Meiotically up-regulated gene 157 protein (mug157), Schizosaccharomyces pombe

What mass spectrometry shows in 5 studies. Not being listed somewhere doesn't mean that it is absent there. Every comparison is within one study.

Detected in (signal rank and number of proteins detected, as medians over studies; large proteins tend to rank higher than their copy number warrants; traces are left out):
- cultured cells	#1300 of 2400 (3 studies, 1200 to 1600)

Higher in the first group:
- thiamine (4 h, slp1 repression) vs 0 h — fission yeast p41-nmt1:slp1 cells grown in EMM — 1.6-fold (n=4)
- thiamine (5 h, slp1 repression) vs 0 h — fission yeast p41-nmt1:slp1 cells grown in EMM — 1.8-fold (n=4)
- thiamine (6 h, slp1 repression) vs 0 h — fission yeast p41-nmt1:slp1 cells grown in EMM — 1.8-fold (n=4)
- phosphate-free medium for 8 h vs before starvation — Schizosaccharomyces pombe whole-cell lysates — 1.5-fold
- phosphate-free medium for 12 h vs before starvation — Schizosaccharomyces pombe whole-cell lysates — 1.7-fold
- phosphate-free medium for 24 h vs before starvation — Schizosaccharomyces pombe whole-cell lysates — 1.7-fold
- phosphate starvation for 12 h vs phosphate-replete medium — culture medium of Schizosaccharomyces pombe cells grown in defined synthetic medium for 12 h — 2.3-fold (n=3)